## Escherichia coli gsiA (Glutathione import ATP-binding protein GsiA) [P75796]

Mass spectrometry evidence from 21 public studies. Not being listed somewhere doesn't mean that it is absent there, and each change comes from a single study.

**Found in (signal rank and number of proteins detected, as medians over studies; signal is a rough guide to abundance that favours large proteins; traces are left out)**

• cultured cells  rank 1100 of 2100 (16 studies, middle half 800 to 1300)

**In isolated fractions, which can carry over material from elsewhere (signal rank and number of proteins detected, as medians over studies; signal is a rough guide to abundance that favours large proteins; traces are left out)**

• cultured cells, inclusion bodies  rank 89 of 1100 (1 study)
• cultured cells, protein aggregates  rank 130 of 2400 (1 study)
• cultured cells, membranes  rank 350 of 1300 (1 study)
• cultured cells, membrane vesicles, gradient fraction 3  rank 440 of 1600 (1 study)
• cultured cells, membrane vesicles, gradient fraction 4  rank 490 of 2000 (1 study)
• cultured cells, membrane vesicles, gradient fraction 5  rank 530 of 2000 (1 study)

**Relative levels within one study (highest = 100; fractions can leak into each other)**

• fractions of cultured cells: membrane vesicles, gradient fraction 4 100, membrane vesicles, gradient fraction 3 93, membrane vesicles, gradient fraction 5 84, membrane vesicles, gradient fraction 2 75, down to membrane vesicles 46

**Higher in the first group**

• Escherichia coli W3110 Δrha cells carrying a rhamnose-inducible expression vector, grown in LB | periplasmic hGH production (Hbp signal peptide) vs empty vector | quantified only in Hbp-hGH (n=3)
• Escherichia coli W3110 Δrha cells carrying a rhamnose-inducible expression vector, grown in LB | periplasmic hGH production (PhoA signal peptide) vs empty vector | quantified only in PhoA-hGH (n=3)
• Escherichia coli K-12 DH5α cells grown in M9LB medium | early stationary phase vs exponential phase | 1.6x (n=3)
• Escherichia coli K-12 MG1655 cultures | 5x rnpA49 amplification vs rnpA49 parent, both at 30 C | 1.5x (n=2)
• Escherichia coli K-12 MG1655 cultures | 5x rnpA49 amplification vs rnpA49 parent, both at 40 C | 1.4x (n=2)
• Escherichia coli BLR(DE3) cells grown in Luria Bertani broth | stationary phase (22 h) vs exponential phase (3 h) | 2x (n=5)

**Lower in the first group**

• Escherichia coli BW25113 cells grown in M9 minimal medium | glucose plus casamino acids vs glucose only, argR deletion | 1.7x (n=3)